## Prrc1 Protein PRRC1 in Rattus norvegicus

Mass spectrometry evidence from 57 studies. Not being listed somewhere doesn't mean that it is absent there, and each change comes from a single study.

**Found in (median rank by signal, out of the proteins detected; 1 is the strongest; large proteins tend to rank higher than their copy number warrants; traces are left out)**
submandibular gland	no. 410 of 4700 (1 study)
prostate	no. 760 of 3900 (1 study)
INS-1E cells	no. 1100 of 6300 (2 studies, 1000 to 1100)
bone marrow mesenchymal stromal cells	no. 1200 of 7300 (1 study)
RCS cells	no. 830 of 3400 (1 study)
cardiac fibroblasts	no. 760 of 2800 (1 study)
cardiomyocytes	no. 1100 of 4000 (3 studies, 1000 to 1100)
INS-1 832/13 cells	no. 1100 of 3200 (1 study)
cultured neuronal cells	no. 1500 of 6300 (1 study)
ovary	no. 970 of 2400 (1 study)
PC12 cells	no. 1200 of 3600 (3 studies, 810 to 1400)
NR8383 cells	no. 1600 of 6000 (1 study)
C6 cells	no. 760 of 1300 (1 study)
primary hepatocytes	no. 960 of 2200 (1 study)
astrocytes	no. 1400 of 3700 (1 study)
glomerulus	no. 1900 of 6200 (1 study)
kidney tubules	no. 1900 of 5900 (1 study)
atrial cardiomyocytes	no. 1700 of 4400 (1 study)
cochlea	no. 1100 of 2000 (1 study)
cardiomyocyte-neuron co-culture	no. 1300 of 2500 (1 study)
lung	no. 1800 of 5100 (3 studies, 1700 to 3500)
liver	no. 1600 of 3400 (11 studies, middle half 1100 to 2000)
R28 cells	no. 1800 of 4200 (1 study)
neurointermediate lobe of pituitary	no. 2400 of 7400 (2 studies, 2300 to 2500)
heart ventricle	no. 1300 of 2100 (1 study)
testis	no. 1600 of 2800 (1 study)
lateral septum	no. 1900 of 3800 (1 study)
INS-1 cells	no. 2300 of 5000 (1 study)
right atrium	no. 2600 of 5700 (1 study)
kidney	no. 2500 of 5100 (4 studies, 1600 to 4800)
left atrium	no. 2700 of 5600 (1 study)
heart	no. 2500 of 4600 (5 studies, 2200 to 3000)
cerebellum molecular layer	no. 2700 of 5100 (1 study)
left ventricle	no. 3100 of 5400 (1 study)
right ventricle	no. 3100 of 5300 (1 study)
hippocampus	no. 4000 of 8500 (2 studies, 3600 to 4300)
cerebellar white matter	no. 3300 of 4900 (1 study)
spinal cord	no. 3700 of 5700 (2 studies, 3100 to 4300)
heart primordium	no. 4700 of 7200 (1 study)
primitive heart tube	no. 4900 of 7100 (1 study)

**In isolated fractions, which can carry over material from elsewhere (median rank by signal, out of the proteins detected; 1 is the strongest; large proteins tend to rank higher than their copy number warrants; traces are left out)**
INS-1E cells, cytoplasm	no. 640 of 6800 (1 study)
liver, microsomes	no. 800 of 5400 (1 study)
INS-1E cells, membranes	no. 2000 of 9300 (1 study)

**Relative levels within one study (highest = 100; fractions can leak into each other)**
fractions of INS-1E cells: cytoplasm 100, whole 43, membranes 16, nucleus 5

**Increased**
liver of adult female Wistar rats | pregnancy (day 18 of gestation) vs non-pregnant | 1.5× (n=7)

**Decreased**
membrane-enriched fraction of rat L6 myoblast cell line differentiated into myotubes | 3 days of differentiation vs undifferentiated myoblasts | 1.5× (n=3)
membrane-enriched fraction of rat L6 myoblast cell line differentiated into myotubes | 7-day myotubes vs undifferentiated myoblasts | 1.5× (n=3)

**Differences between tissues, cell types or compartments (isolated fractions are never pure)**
Rattus norvegicus | cardiac fibroblasts vs cardiomyocytes | 1.7× higher (n=3)
femoral bone tissue of rats | defect callus with scaffold vs contralateral bone, non-diabetic rats, 21 days | 1.9× higher (n=4)
femoral bone tissue of rats | defect callus with scaffold vs contralateral bone, diabetic rats, 21 days | 1.5× higher (n=4)
Rattus norvegicus INS-1E cells | cytoplasm vs total lysate | 1.8× higher (n=3)
Rattus norvegicus INS-1E cells | membrane fraction vs total lysate | 2.9× lower (n=3)
Rattus norvegicus INS-1E cells | nucleus vs total lysate | 7.6× lower (n=3)
Rattus norvegicus | skeletal muscle vs liver, both fresh frozen | 1.9× lower (n=4)
Rattus norvegicus | testis vs liver, both fresh frozen | 2.4× lower (n=4)